MPC2 (Mitochondrial pyruvate carrier), Sus scrofa [F1RPU8]

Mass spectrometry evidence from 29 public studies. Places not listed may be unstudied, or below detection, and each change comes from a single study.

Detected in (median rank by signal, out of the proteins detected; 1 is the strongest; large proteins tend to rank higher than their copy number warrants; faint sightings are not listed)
• sperm: #260 of 1700 (1 study)
• heart: #340 of 2400 (1 study)
• sperm: #290 of 1500 (2 studies, 230 to 360)
• heart left ventricle: #390 of 2400 (2 studies, 360 to 420)
• cecum: #500 of 3500 (1 study)
• breast: #470 of 2200 (1 study)
• duodenum: #640 of 3500 (1 study)
• longissimus dorsi muscle: #830 of 5100 (1 study)
• liver: #740 of 3700 (2 studies, 480 to 1000)
• kidney: #830 of 3300 (1 study)
• oocytes: #600 of 1700 (1 study)
• heart: #560 of 1400 (1 study)
• proximal colon: #900 of 3500 (1 study)
• skeletal muscle: #900 of 3000 (1 study)
• distal colon: #940 of 3200 (1 study)
• caudate nucleus: #1200 of 5100 (1 study)
• anterior pituitary cells: #1600 of 6400 (1 study)
• pancreatic ductal organoids: #2100 of 8300 (1 study)
• lung: #1600 of 4600 (1 study)
• stomach pylorus: #1300 of 3000 (1 study)
• lung: #1900 of 6100 (1 study)
• glomerulus: #900 of 1400 (1 study)
• artery: #1100 of 2100 (1 study)
• vocal fold: #1000 of 1600 (1 study)
• fermented sausage (Sus scrofa with Lactococcus lactis): #1200 of 1900 (1 study)
• cerebral cortex: #1800 of 4600 (1 study)
• jejunum: #1700 of 3500 (1 study)
• granulosa cells: #1800 of 3100 (1 study)
• ileum: #1900 of 3300 (1 study)
• pancreas: #2800 of 6500 (2 studies, 1000 to 4600)
• pituitary gland: #3100 of 6400 (1 study)

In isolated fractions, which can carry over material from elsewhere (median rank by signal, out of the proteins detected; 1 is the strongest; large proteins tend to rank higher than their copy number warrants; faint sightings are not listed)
• breast, decellularized extracellular matrix: #350 of 1300 (1 study)
• gastric parietal cells, stimulation-associated vesicles: #680 of 2400 (1 study)

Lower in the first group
• backfat of Ningxiang barrow pigs; 360 days vs 60 days of age: 1.5x (n=3)
• longissimus dorsi muscle of large-body Lijiang pigs; 6 months vs 0 months old, large-body Lijiang pigs: 1.9x (n=3)
• longissimus dorsi muscle of small-body Lijiang pigs; 6 months vs 0 months old, small-body Lijiang pigs: 2.4x (n=3)